## Peptidase D (PEPD), Canis lupus [F1PNS6]

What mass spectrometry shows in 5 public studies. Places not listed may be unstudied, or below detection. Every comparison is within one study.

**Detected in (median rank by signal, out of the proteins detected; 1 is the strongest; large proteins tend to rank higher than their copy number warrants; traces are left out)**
* mammary tumor: rank 120 of 2000 (1 study)
* cerebrospinal fluid: rank 250 of 1000 (1 study)
* blood plasma: rank 130 of 220 (1 study)
* endothelial colony-forming cells: rank 2100 of 7200 (1 study)

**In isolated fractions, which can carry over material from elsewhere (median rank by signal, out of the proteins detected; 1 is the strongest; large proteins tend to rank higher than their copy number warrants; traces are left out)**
* jejunum, mucus: rank 230 of 3500 (1 study)
* duodenum, mucus: rank 300 of 3300 (1 study)
* ileum, mucus: rank 310 of 3100 (1 study)
* proximal colon, mucus: rank 900 of 3200 (1 study)

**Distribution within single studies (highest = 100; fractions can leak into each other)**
* jejunum mucus 100, duodenum mucus 74, ileum mucus 71, proximal colon mucus 11, down to stomach mucus 2

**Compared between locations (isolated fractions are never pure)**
* SEC fraction 3 (EV-enriched) vs intact CSF, in pooled cerebrospinal fluid from dogs: 2.4× lower (n=3)
* SEC fraction 3 vs SEC fraction 4, in pooled cerebrospinal fluid from dogs: 7.5× higher (n=3)
* duodenum vs stomach, in gastrointestinal mucus from dogs: 33× higher (n=2)
* proximal colon vs jejunum, in gastrointestinal mucus from dogs: 9.3× lower (n=2)